LOC100793264, Aconitate hydratase in Glycine max

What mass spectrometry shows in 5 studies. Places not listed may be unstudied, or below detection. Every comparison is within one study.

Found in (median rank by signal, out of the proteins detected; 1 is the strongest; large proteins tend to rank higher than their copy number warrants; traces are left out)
root: no. 1100 of 5500 (1 study)
leaf: no. 1300 of 7200 (1 study)
radicle: no. 1500 of 3100 (1 study)
alternative protein food: no. 2100 of 4300 (1 study)

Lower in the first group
Tetranychus urticae infestation (21 days) vs not infested [leaves of soybean plants (Glycine max)]: quantified only in control 21 days (n=3)